## Arabidopsis thaliana CRA1 – 12S seed storage protein CRA1

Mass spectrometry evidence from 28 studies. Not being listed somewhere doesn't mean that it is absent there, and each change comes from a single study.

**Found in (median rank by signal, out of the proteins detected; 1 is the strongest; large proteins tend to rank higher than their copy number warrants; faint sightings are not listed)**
• seed | no. 3 of 1400 (3 studies, 2 to 3)
• dry seed | no. 14 of 2800 (1 study)
• seedling | no. 210 of 4000 (13 studies, middle half 11 to 350)
• shoot | no. 2200 of 6000 (3 studies, 160 to 2800)
• whole plant | no. 2300 of 4600 (3 studies, 380 to 2400)

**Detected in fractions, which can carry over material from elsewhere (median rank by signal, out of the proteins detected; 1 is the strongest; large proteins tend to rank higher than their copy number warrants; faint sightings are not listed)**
• seed, polysomes | no. 1 of 5300 (1 study)
• seed, monosomes | no. 2 of 6300 (1 study)
• germinating seed, heat-stable proteome | no. 2 of 490 (1 study)
• seedling, heat-stable proteome | no. 3 of 650 (1 study)
• seed, heat-stable proteome | no. 2 of 250 (1 study)
• hypocotyl, membranes | no. 66 of 910 (1 study)
• hypocotyl, cytosol | no. 160 of 2900 (1 study)

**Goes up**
• Cvi-0 vs Col-0, imbibed seeds, monosomal fraction [seeds of Arabidopsis thaliana accession Cvi-0 vs seeds of Arabidopsis thaliana accession Col-0]: 3.5x (n=3)
• Cvi-0 vs Col-0, imbibed seeds, polysomal fraction [seeds of Arabidopsis thaliana accession Cvi-0 vs seeds of Arabidopsis thaliana accession Col-0]: 3.1x (n=3)
• 150 mM NaCl for 2 days vs untreated, in Col-0 [seedlings of Arabidopsis thaliana Col-0]: 8.2x (n=3)

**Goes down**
• 48 h vs 26 h after imbibition [seeds of Arabidopsis thaliana Col-0]: 2.3x (n=3)
• 72 h vs 48 h after imbibition [seeds of Arabidopsis thaliana Col-0]: 3x (n=3)
• 24 h white light vs 0 h (etiolated) [whole seedlings of Arabidopsis thaliana Col-0 grown 3 days in the dark]: 4.4x (n=3)
• 72 h white light vs 0 h (etiolated) [whole seedlings of Arabidopsis thaliana Col-0 grown 3 days in the dark]: 18x (n=3)
• 96 h white light vs 0 h (etiolated) [whole seedlings of Arabidopsis thaliana Col-0 grown 3 days in the dark]: 10x (n=3)
• heterozygous uS10c deletion vs wild type [3-day-old Arabidopsis thaliana seedlings]: 4.5x (n=3)

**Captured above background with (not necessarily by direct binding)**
• RPT4b pull-down vs untagged Col-0 control, both without ATP [affinity purifications from Arabidopsis thaliana seedlings]: 5.7x (n=3)
• 3HA-FBW2 pull-down in ago1-27 mutant vs Col-0 control [anti-HA immunoprecipitates from Arabidopsis thaliana seedlings]: 3.2x (n=4)
• pri-miR159a stem-loop RNA pull-down vs empty beads [streptavidin bead pull-downs of nucleoplasmic extracts from aerial parts of 14-day-old Arabidopsis thaliana Col-0 plants]: 3.9x (n=4)